# PGM2 – Phosphoglucomutase 2 in Saccharomyces cerevisiae

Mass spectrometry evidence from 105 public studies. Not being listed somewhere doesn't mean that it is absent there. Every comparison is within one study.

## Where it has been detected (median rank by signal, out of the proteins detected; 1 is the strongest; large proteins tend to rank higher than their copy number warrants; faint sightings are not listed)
meiotic cells [no. 45 of 2600 (1 study)]
colonies [no. 84 of 2500 (1 study)]
cultured cells [no. 350 of 2800 (92 studies, middle half 200 to 590)]
yeast bread (Triticum aestivum with Saccharomyces cerevisiae) [no. 310 of 1400 (1 study)]

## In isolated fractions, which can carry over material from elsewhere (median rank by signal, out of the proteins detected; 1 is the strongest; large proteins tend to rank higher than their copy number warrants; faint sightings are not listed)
cultured cells, vacuoles [no. 130 of 1200 (3 studies, 97 to 470)]
cultured cells, soluble fraction [no. 320 of 2700 (2 studies, 210 to 420)]
cultured cells, insoluble fraction [no. 670 of 3300 (1 study)]
cultured cells, mitochondria [no. 870 of 3300 (2 studies, 620 to 1100)]

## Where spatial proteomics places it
cytosol [yeast cells]

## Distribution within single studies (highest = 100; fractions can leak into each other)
fractions of cultured cells: whole 100, ER membranes, Rtn1 immunoisolation 17, crude membranes 13, carbonate-washed membranes 6

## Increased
tunicamycin (4 h) vs untreated [wild-type Saccharomyces cerevisiae cells grown in SCD medium]: 14-fold (n=4)
rpn4 deletion vs wild type, both untreated [wild-type Saccharomyces cerevisiae cells grown in SCD medium]: 2.4-fold (n=4)
tunicamycin (4 h) vs untreated, in rpn4 deletion cells [wild-type Saccharomyces cerevisiae cells grown in SCD medium]: 6.6-fold (n=4)
37 °C for 30 min vs 25 °C [Saccharomyces cerevisiae cultures (total lysate)]: 3.5-fold (n=3)
42 °C for 30 min vs 25 °C [Saccharomyces cerevisiae cultures (total lysate)]: 3.6-fold (n=3)
37 °C for 30 min vs 25 °C [soluble fraction of Saccharomyces cerevisiae cultures]: 6-fold (n=6)
42 °C for 30 min vs 25 °C [soluble fraction of Saccharomyces cerevisiae cultures]: 3.3-fold (n=6); this study has 3 more such comparisons
heat stress 37 °C for 30 min vs 25 °C, both with bortezomib [Saccharomyces cerevisiae cells in culture, treated with bortezomib]: 6.5-fold (n=3)
heat stress 42 °C for 30 min vs 25 °C, both with bortezomib [Saccharomyces cerevisiae cells in culture, treated with bortezomib]: 3.1-fold (n=3)
ups1Δ vs wild type [Saccharomyces cerevisiae cells grown in synthetic complete glucose medium]: 2.3-fold (n=4)
42 °C for 60 min vs 25 °C, wild type [Saccharomyces cerevisiae cells]: 9.3-fold (n=3)
37 °C for 60 min vs 25 °C, wild type [Saccharomyces cerevisiae cells]: 11-fold (n=2)
42 °C for 30 min vs 25 °C, control strain [Saccharomyces cerevisiae anchor-away strain cells]: 11-fold (n=3)
spe1 deletion vs wild type, both under 6 h nitrogen starvation [Saccharomyces cerevisiae BY4741 yeast cells]: 1.6-fold (n=4)
H2O2 (0.4 mM, 1 h) vs unstressed, eIF4G1-only strain [Saccharomyces cerevisiae homogenic eIF4G1-only strain cells grown in SCD medium]: 1.6-fold (n=4)
41°C for 4 h vs 25°C, in wild-type [Saccharomyces cerevisiae BY4741 cells grown in YPD]: 6.3-fold (n=3)
heat stress (39 C) vs unstressed [formaldehyde cross-linked total lysate (low-speed clarified) of Saccharomyces cerevisiae cells expressing Myc-tagged Tpk3]: 8.5-fold (n=3)
heat stress (39 C) vs unstressed, supernatant fraction [high-speed sedimentation fractions of cross-linked lysate of Saccharomyces cerevisiae cells expressing Myc-tagged Tpk3]: 8.7-fold (n=3)
2 h glycerol at 37°C vs glucose, wild type [Saccharomyces cerevisiae BY4741 cells]: 5.8-fold (n=4)
8 mM DTT (2 h) vs untreated [whole-cell homogenate of Saccharomyces cerevisiae (strain SSY122) cells grown in SCD medium]: 2-fold (n=3)
2 ug/ml tunicamycin (3 h) vs untreated [whole-cell homogenate of Saccharomyces cerevisiae (strain SSY122) cells grown in SCD medium]: 2.2-fold (n=3)
ethanol vs glucose as carbon source, wild type [Saccharomyces cerevisiae cells]: 11-fold (n=4)
PSD1 overexpression import stress vs no stress [whole-cell lysates of W303 yeast expressing V5-Pdr3]: 1.5-fold (n=3)
prior heat shock vs no heat shock, 1 h glucose starvation [haploid Saccharomyces cerevisiae cells grown in SCD medium]: 6.5-fold (n=4)
prior heat shock vs no heat shock, 20 h glucose starvation [haploid Saccharomyces cerevisiae cells grown in SCD medium]: 4.2-fold (n=4)
prior heat shock vs no heat shock, 1 h glucose starvation with antimycin A [haploid Saccharomyces cerevisiae cells grown in SCD medium]: 5.5-fold (n=4)
prior heat shock vs no heat shock, 20 h glucose starvation with antimycin A [haploid Saccharomyces cerevisiae cells grown in SCD medium]: 3.6-fold (n=4)
37 °C vs 23 °C in wild type [mitochondria isolated from Saccharomyces cerevisiae YPH499 cells]: 2.9-fold (n=4)

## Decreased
whi2 deletion vs wild type [Saccharomyces cerevisiae P1 strain colonies grown 4 days on GMA medium]: 1.6-fold (n=3)
psr1 psr2 double deletion vs wild type [Saccharomyces cerevisiae P1 strain colonies grown 4 days on GMA medium]: 1.9-fold (n=3)
24 h vs start of fermentation [Saccharomyces cerevisiae yeast cells in beer fermentation]: 6.5-fold (n=2)
tryptophan-lacking vs tryptophan-containing medium, both in hydroxyurea [ymr1∆ inp53∆ mutant Saccharomyces cerevisiae cells]: 2.4-fold (n=3)
Hsf1 depletion with Msn2/Msn4 deletion vs wild type, at 25 °C [Saccharomyces cerevisiae cells]: 6.6-fold (n=3)
Hsf1 depletion with Msn2/Msn4 deletion vs wild type, at 37 °C for 60 min [Saccharomyces cerevisiae cells]: 54-fold (n=3)
Hsf1 depletion with Msn2/Msn4 deletion vs wild type, at 42 °C for 60 min [Saccharomyces cerevisiae cells]: 72-fold (n=3)
Hsf1 depletion with Msn2/Msn4 deletion vs control strain, at 25 °C [Saccharomyces cerevisiae anchor-away strain cells]: 6.5-fold (n=3); this study has 2 more such comparisons
10 mM 3-AT (15 min) vs untreated, monosome fraction [sucrose gradient fractions of formaldehyde-crosslinked cytoplasmic extracts from Saccharomyces cerevisiae BY4741 cells]: 2-fold (n=4)
2 h recovery vs YPE growth, wild type [Saccharomyces cerevisiae cells]: 2-fold (n=3)
tif51A-3 eIF5A mutant vs wild-type, both at 25°C [Saccharomyces cerevisiae BY4741 cells grown in YPD]: 1.5-fold (n=3)
Cdc48 C115S mutant vs wild type, at 24 h of growth [Saccharomyces cerevisiae whole-cell lysates from liquid culture]: 2.3-fold (n=4)
pho81 deletion vs wild type, both under phosphate starvation [Saccharomyces cerevisiae W303-derived yeast cells]: 2-fold (n=3)
atg13 pho81 double deletion vs wild type, both under phosphate starvation [Saccharomyces cerevisiae W303-derived yeast cells]: 1.9-fold (n=3)
HARS V133F vs wild-type HARS [humanized Saccharomyces cerevisiae cells expressing human HARS]: 2.4-fold (n=3)

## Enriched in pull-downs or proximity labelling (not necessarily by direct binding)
ALFA-tagged Lcb1 lacking transmembrane helix 1 pull-down vs untagged control pull-down [anti-ALFA pull-downs from Saccharomyces cerevisiae cells]: 2.2-fold (n=3)

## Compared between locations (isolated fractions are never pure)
pellet vs supernatant fraction, unstressed [high-speed sedimentation fractions of cross-linked lysate of Saccharomyces cerevisiae cells expressing Myc-tagged Tpk3]: 15-fold lower (n=3)
Elo3-isolated ER membranes vs whole cell lysate [Saccharomyces cerevisiae cells expressing Elo3 bait grown in SCD complete medium]: 11-fold lower (n=3)
Rtn1-isolated ER membranes vs whole cell lysate [Saccharomyces cerevisiae cells expressing Rtn1 bait grown in SCD complete medium]: 6.4-fold lower (n=3)

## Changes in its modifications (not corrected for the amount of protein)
S119 phosphorylation (P37012): rapamycin for 1 h vs untreated, in npr1 deletion cells [Saccharomyces cerevisiae cells grown in synthetic dextrose complete medium]: 1.7-fold higher (n=3)
S119 phosphorylation (P37012): PKA inhibitor vs untreated, in exponential growth [Saccharomyces cerevisiae cells grown in SD medium]: 2.5-fold higher (n=3)
S119 phosphorylation (P37012): 8 days of starvation vs exponential growth, both untreated [Saccharomyces cerevisiae cells grown in SD medium]: 21-fold higher (n=3)
S119 phosphorylation (P37012): starvation vs exponential growth [Saccharomyces cerevisiae BY4741 cells]: 17-fold higher (n=2)
S2 phosphorylation (P37012): rapamycin for 1 h vs untreated, in npr1 deletion cells [Saccharomyces cerevisiae cells grown in synthetic dextrose complete medium]: 2.9-fold higher (n=3)
S461 phosphorylation (P37012): 8 days of starvation vs exponential growth, both untreated [Saccharomyces cerevisiae cells grown in SD medium]: quantified only in day 8 untreated (n=3)